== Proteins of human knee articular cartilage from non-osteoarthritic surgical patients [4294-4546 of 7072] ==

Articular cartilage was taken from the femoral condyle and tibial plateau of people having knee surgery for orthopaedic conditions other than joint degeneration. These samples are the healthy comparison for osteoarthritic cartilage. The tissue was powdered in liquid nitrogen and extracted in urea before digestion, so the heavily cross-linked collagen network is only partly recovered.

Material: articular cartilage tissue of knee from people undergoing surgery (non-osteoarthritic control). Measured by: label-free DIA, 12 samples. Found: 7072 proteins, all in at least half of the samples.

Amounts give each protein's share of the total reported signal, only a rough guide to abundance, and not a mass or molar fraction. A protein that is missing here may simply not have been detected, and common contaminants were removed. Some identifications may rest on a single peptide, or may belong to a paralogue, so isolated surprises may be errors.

gene_name	abundance (ppm)
STAM	10
GRN	10
IK	10
RARS2	10
MAPK8	10
ADHFE1	10
CDC23	10
EHD3	10
DFFA	10
PRTN3	10
ZNFX1	10
EMILIN2	10
GNA12	10
FAM234A	10
KRT18	10
INTS3	10
STX6	10
PNMA8B	10
WDR54	10
TMEM63A	10
ACACA	10
USP10	10
PXK	10
HYCC1	10
SARM1	10
MIA3	10
ASAP2	10
EIF2B4	10
UBR4	10
OLFML2B	10
SYNE1	10
SMYD2	10
NMRAL1	10
APOBR	10
WDR12	10
SEMA4D	10
NAPG	10
SCRIB	10
SBF2	10
SNTA1	10
FAM98C	10
CALHM2	10
MOB3A	10
HSCB	10
UBE2Q1	10
RRS1	10
ITGA3	10
KATNB1	10
POLR2I	10
NDUFA7	10
PARP4	10
EIF5B	10
SAAL1	10
UBXN6	10
UBE2H	10
VPS51	10
UTP4	10
NDUFAF2	10
USP19	10
DCAF5	10
GTF3C5	10
HSPA4L	10
NTN4	10
TNPO3	10
AOX1	10
TGFBRAP1	10
PELO	10
AHNAK2	10
NDUFS6	10
LARS2	10
MRPS22	10
NAT10	10
THOC6	10
MRRF	10
VNN1	10
NSMCE1	10
INTS9	10
FER	10
KIAA2013	10
MTSS1	10
COX7A2L	10
DIP2C	10
HSD3B7	10
ATPAF1	10
DNASE1L1	10
CTIF	10
IRF3	10
OSBPL9	10
BAIAP2	10
MRPL45	10
MARCHF5	9.9
MRPS7	9.9
BRD4	9.9
APOC2	9.9
BRCC3	9.9
DTNBP1	9.9
WDR11	9.9
MEAK7	9.9
ALG12	9.9
SVEP1	9.9
CSTF2T	9.9
ACSL5	9.9
RIPOR1	9.9
PLCB2	9.9
ATP5F1D	9.9
COQ6	9.9
COG5	9.9
EPHA3	9.8
BCL10	9.8
CLUH	9.8
SEC63	9.8
STAT5B	9.8
PGAM5	9.8
ESAM	9.8
SREK1	9.8
GABPA	9.8
MTHFR	9.8
PPP1R21	9.8
PLD2	9.7
RBPJ	9.7
PTK2B	9.7
EFL1	9.7
RPF2	9.7
PXN	9.7
DNASE2	9.7
TAOK1	9.7
ALG10	9.7
KIF3A	9.7
MRPL19	9.7
CCDC12	9.7
UGGT2	9.7
NOC2L	9.7
LPCAT2	9.7
GPT2	9.7
ROR2	9.7
TSC22D1	9.7
MT-ND4	9.6
NCDN	9.6
MAP1A	9.6
FCGBP	9.6
NUP205	9.6
POMGNT1	9.6
SLC23A2	9.6
EPS8L2	9.6
BCS1L	9.6
SLTM	9.6
STARD10	9.6
AGFG2	9.6
EXOSC8	9.6
KIF2A	9.5
SUPT5H	9.5
GNL3	9.5
PPP1R14A	9.5
ARMC8	9.5
CDON	9.5
IMPACT	9.5
KIAA1217	9.5
EVL	9.5
PDK2	9.5
YIPF3	9.5
CDH15	9.5
EXOSC6	9.5
DHX8	9.5
PIP4K2C	9.5
ARHGAP4	9.5
MTHFD1L	9.5
LRP4	9.5
ATXN2L	9.5
PNPLA6	9.5
REEP4	9.4
CDC42EP4	9.4
SCFD2	9.4
SEC24B	9.4
MFN2	9.4
WDR44	9.4
USP47	9.4
NRDC	9.4
UQCC1	9.4
CROCC	9.4
NUMBL	9.4
PTPRF	9.4
MYO18A	9.4
MAFF	9.4
GOLM2	9.4
SOS1	9.4
EPS15L1	9.4
AK5	9.4
NTRK2	9.4
NUP58	9.4
GSDMD	9.4
IRF2BP1	9.3
KBTBD11	9.3
SNX33	9.3
PCDHB16	9.3
PCDH18	9.3
UBFD1	9.3
PRPH	9.3
MBLAC2	9.3
MRPL41	9.3
RALGAPB	9.3
MCM3	9.3
NRF1	9.3
ELAC1	9.3
TMEM165	9.3
MYCT1	9.3
RPP30	9.3
GTF2F2	9.2
GLCE	9.2
PRPF38B	9.2
ITFG1	9.2
CALCRL	9.2
SHTN1	9.2
CPNE2	9.2
PIGK	9.2
PPOX	9.2
GRIPAP1	9.2
COG7	9.2
BICD2	9.2
EIPR1	9.2
PSPH	9.2
DNAJA3	9.2
NT5C3A	9.2
UBXN7	9.2
XRCC1	9.2
SPARCL1	9.2
IKBKB	9.2
MTMR2	9.2
ARHGEF7	9.1
IKBKG	9.1
RAB11A	9.1
ITCH	9.1
TMEM245	9.1
NME7	9.1
CFP	9.1
HMCES	9.1
MRPL48	9.1
GOLGA1	9.1
TMEM70	9.1
XAB2	9.1
CAMK1	9.1
MMS19	9.1
MRPL49	9.1
APOBEC3F	9.1
PTH1R	9.1
TRAF2	9
SGSH	9
KRR1	9
RABEPK	9
YTHDC2	9
LPCAT1	9
SLC9A1	9
NAXD	9
RAP2A	9